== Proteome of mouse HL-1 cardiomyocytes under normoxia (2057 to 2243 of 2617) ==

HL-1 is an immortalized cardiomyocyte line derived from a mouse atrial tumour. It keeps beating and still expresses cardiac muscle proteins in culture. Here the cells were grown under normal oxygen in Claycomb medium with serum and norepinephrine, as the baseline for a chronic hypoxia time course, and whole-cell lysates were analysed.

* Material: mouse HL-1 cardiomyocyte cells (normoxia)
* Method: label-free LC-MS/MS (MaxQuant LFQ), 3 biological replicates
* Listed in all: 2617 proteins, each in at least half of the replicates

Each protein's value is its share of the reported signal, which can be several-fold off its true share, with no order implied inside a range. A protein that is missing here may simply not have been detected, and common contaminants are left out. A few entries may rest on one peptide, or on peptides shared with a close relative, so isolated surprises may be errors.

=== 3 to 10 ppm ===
Atypical chemokine receptor 3 (Ackr3); Acyl-coenzyme A thioesterase 8 (Acot8); Mitochondrial inner membrane m-AAA protease component AFG3L2 (Afg3l2/Ank2); Protein argonaute-2 (Ago2/Ago1/Ago3/…); Apoptosis-inducing factor 1, mitochondrial (Aifm1); Alpha-methylacyl-CoA racemase (Amacr); Ankyrin repeat domain-containing protein 17 (Ankrd17); AP-3 complex subunit mu-1 (Ap3m1/Ap3m2); Rho GTPase-activating protein 22 (Arhgap22); Argininosuccinate synthase (Ass1); V-type proton ATPase subunit F (Atp6v1f); BAG family molecular chaperone regulator 2 (Bag2); Breast cancer anti-estrogen resistance protein 1 (Bcar1); Pre-mRNA-splicing factor SPF27 (Bcas2); BRCA2 and CDKN1A-interacting protein (Bccip); BolA-like protein 1 (Bola1); Caveolae-associated protein 3 (Cavin3).
Caveolae-associated protein 4 (Cavin4); Carbonyl reductase [NADPH] 3 (Cbr3); Cyclin-A2 (Ccna2); CD2 antigen cytoplasmic tail-binding protein 2 (Cd2bp2); CD9 antigen (Cd9); Cyclin-dependent kinase inhibitor 1B (Cdkn1b); Ceramide synthase 2 (Cers2); Charged multivesicular body protein 3 (Chmp3); Charged multivesicular body protein 6 (Chmp6); COMM domain-containing protein 6 (Commd6); Citrate synthase (Csl); Casein kinase II subunit alpha' (Csnk2a2); DDB1- and CUL4-associated factor 8 (Dcaf8); Dynactin subunit 1 (Dctn1); Diacylglycerol kinase epsilon (Dgke); Dipeptidyl peptidase 9 (Dpp9); Segment polarity protein dishevelled homolog DVL-2 (Dvl2).
Enoyl-CoA hydratase domain-containing protein 2, mitochondrial (Echdc2); Elongation factor-like GTPase 1 (Efl1); EARP and GARP complex-interacting protein 1 (Eipr1); Ribosomal RNA small subunit methyltransferase NEP1 (Emg1); Echinoderm microtubule-associated protein-like 2 (Eml2); Epidermal growth factor receptor substrate 15-like 1 (Eps15l1); 3'-5' exoribonuclease 1 (Eri1); Extended synaptotagmin-2 (Esyt2); Exosome complex component RRP4 (Exosc2); Exosome complex component RRP41 (Exosc4); Exosome complex component RRP46 (Exosc5); Exosome complex component RRP45 (Exosc9); Protein FAM107B (Fam107b); Protein FAM114A2 (Fam114a2); Protein FAM177A1 (Fam177a1); Protein FAM50A (Fam50a/Fam50b); Peptidyl-prolyl cis-trans isomerase FKBP5 (Fkbp5).
Fos-related antigen 1 (Fosl1); Ferritin heavy chain (Fth1); Far upstream element-binding protein 1 (Fubp1); Lysosomal alpha-glucosidase (Gaa); GRIP and coiled-coil domain-containing protein 2 (Gcc2); Glucose-induced degradation protein 8 homolog (Gid8); Glutaredoxin-1 (Glrx); GMP reductase 2 (Gmpr2/Gmpr); Guanine nucleotide-binding protein subunit beta-4 (Gnb4); Golgin subfamily A member 1 (Golga1); Golgi-associated PDZ and coiled-coil motif-containing protein (Gopc); Glycerol-3-phosphate dehydrogenase 1-like protein (Gpd1l); Gephyrin (Gphn); GTP-binding protein 1 (Gtpbp1); Histone H2AX (H2ax); Protein HEXIM1 (Hexim1); HIG1 domain family member 1A, mitochondrial (Higd1a).
Heterogeneous nuclear ribonucleoprotein D-like (Hnrnpdl); Heat shock 70 kDa protein 12A (Hspa12a/Hspa12b); Hsp70-binding protein 1 (Hspbp1); Interferon-induced 35 kDa protein homolog (Ifi35); Immunity-related GTPase family M protein 3 (Igtp); Interferon-inducible GTPase 1 (Iigp1); Integrator complex subunit 13 (IntS13); Isochorismatase domain-containing protein 1 (Isoc1); Pre-mRNA-splicing factor ISY1 homolog (Isy1); Integrin alpha-V (Itgav); Transcription factor Jun (Jun); Laminin subunit alpha-5 (Lama5); Ragulator complex protein LAMTOR2 (Lamtor2); Ragulator complex protein LAMTOR3 (Lamtor3); Latexin (Lxn); Protein LZIC (Lzic); Microtubule-associated protein 1 light chain 3 beta (Map1lc3b/Map1lc3a).
MAPK-interacting and spindle-stabilizing protein-like (Mapk1ip1l); Serine/threonine-protein kinase MARK2 (Mark2); Enoyl-[acyl-carrier-protein] reductase, mitochondrial (Mecr); MICAL-like protein 2 (Micall2); Proliferation marker protein Ki-67 (Mki67); Large ribosomal subunit protein uL3m (Mrpl3); Large ribosomal subunit protein mL43 (Mrpl43); Large ribosomal subunit protein mL53 (Mrpl53); Small ribosomal subunit protein uS10m (Mrps10); Unconventional myosin-Ib (Myo1b/Myo1a); Unconventional myosin-Ie (Myo1e); Nibrin (Nbn); Non-SMC condensin I complex, subunit G (Ncapg); NADH dehydrogenase [ubiquinone] 1 alpha subcomplex subunit 6 (Ndufa6); NADH dehydrogenase [ubiquinone] iron-sulfur protein 5 (Ndufs5); NADH dehydrogenase [ubiquinone] iron-sulfur protein 8, mitochondrial (Ndufs8); Neudesin (Nenf).
Deaminated glutathione amidase (Nit1); N-myc-interactor (Nmi); NAD(P) transhydrogenase, mitochondrial (Nnt); Nucleolar protein 3 (Nol3); Nucleolar and coiled-body phosphoprotein 1 (Nolc1); Nitric oxide synthase-interacting protein (Nosip); Death domain-containing membrane protein NRADD (Nradd); N-terminal Xaa-Pro-Lys N-methyltransferase 1 (Ntmt1); Cytosolic Fe-S cluster assembly factor NUBP2 (Nubp2); Nucleoporin NUP188 (Nup188); Nucleoporin Nup43 (Nup43); Oxysterol-binding protein 2 (Osbp2); Prolyl 3-hydroxylase 1 (P3h1); Protein mono-ADP-ribosyltransferase PARP14 (Parp14); Poly(rC)-binding protein 4 (Pcbp4); Propionyl-CoA carboxylase alpha chain, mitochondrial (Pcca); Programmed cell death protein 10 (Pdcd10).
Retinal rod rhodopsin-sensitive cGMP 3',5'-cyclic phosphodiesterase subunit delta (Pde6d); [Pyruvate dehydrogenase (acetyl-transferring)] kinase isozyme 3, mitochondrial (Pdk3); PDZ and LIM domain protein 3 (Pdlim3); Peroxisomal trans-2-enoyl-CoA reductase (Pecr); Proline-, glutamic acid- and leucine-rich protein 1 (Pelp1); Profilin-2 (Pfn2); Glycerol-3-phosphate phosphatase (Pgp); Membrane-associated progesterone receptor component 2 (Pgrmc2); Protein O-glucosyltransferase 2 (Poglut2); DNA-directed RNA polymerases I, II, and III subunit RPABC3 (Polr2h); Peptidyl-prolyl cis-trans isomerase G (Ppig); Interferon-inducible double-stranded RNA-dependent protein kinase activator A (Prkra); Ribose-phosphate pyrophosphokinase 2 (Prps2); Phosphoribosyl pyrophosphate synthase-associated protein 1 (Prpsap1); Prostaglandin E synthase 2 (Ptges2); Tyrosine-protein phosphatase non-receptor type 2 (Ptpn2); UPF0449 protein C19orf25 homolog (Q9D7E4).
Ras-related protein Rab-34 (Rab34); Rab3 GTPase-activating protein catalytic subunit (Rab3gap1); Geranylgeranyl transferase type-2 subunit alpha (Rabggta); Geranylgeranyl transferase type-2 subunit beta (Rabggtb); Ran-binding protein 10 (Ranbp10); RAS-related protein 1a (Rap1a); Radixin (Rdx); RalBP1-associated Eps domain-containing protein 1 (Reps1); Replication factor C subunit 3 (Rfc3); Replication factor C subunit 5 (Rfc5); E3 ubiquitin-protein ligase RNF126 (Rnf126); E3 ubiquitin-protein ligase RING2 (Rnf2/Ring1); Replication protein A 14 kDa subunit (Rpa3); Sterile alpha motif domain-containing protein 9-like (Samd9l); Secretory carrier-associated membrane protein 3 (Scamp3); SEC24 homolog C, COPII coat complex component (Sec24c); Translocation protein SEC62 (Sec62).
S-phase kinase-associated protein 1 (Skp1); Choline transporter-like protein 2 (Slc44a2); Synaptosomal-associated protein 29 (Snap29); Sorting nexin-17 (Snx17); Spermatogenesis-associated serine-rich protein 2 (Spats2); Snf2-related CREBBP activator protein (Srcap); SRSF protein kinase 1 (Srpk1/Srpk3); Signal transducing adapter molecule 1 (Stam); Metalloreductase STEAP3 (Steap3); Inactive C-alpha-formylglycine-generating enzyme 2 (Sumf2); SUN domain-containing protein 2 (Sun2); Testis-expressed protein 264 homolog (Tex264); Tight junction protein 1 (Tjp1); tRNA (guanine(37)-N(1))-methyltransferase (Trmt5); Tetraspanin-31 (Tspan31); Thioredoxin, mitochondrial (Txn2); Thymidylate synthase (Tyms).
Ubiquitin-conjugating enzyme E2 variant 2 (Ube2v2); Uridine-cytidine kinase 2 (Uck2); E3 UFM1-protein ligase 1 (Ufl1); U3 small nucleolar RNA-associated protein 14 homolog A (Utp14a/Utp14b); U3 small nucleolar RNA-associated protein 18 homolog (Utp18); Vesicle-associated membrane protein 3 (Vamp3/Vamp2); Deubiquitinating protein VCPIP1 (Vcpip1); Serine/threonine-protein kinase VRK1 (Vrk1); WD repeat and HMG-box DNA-binding protein 1 (Wdhd1); WD repeat-containing protein 48 (Wdr48); DNA repair protein XRCC1 (Xrcc1); X-ray repair cross-complementing protein 6 (Xrcc6); YTH domain-containing family protein 1 (Ythdf1); Zinc finger CCCH-type antiviral protein 1 (Zc3hav1); mRNA decay activator protein ZFP36L2 (Zfp36l2/Zfp36l1); Zinc finger protein-like 1 (Zfpl1); Centromere/kinetochore protein zw10 homolog (Zw10).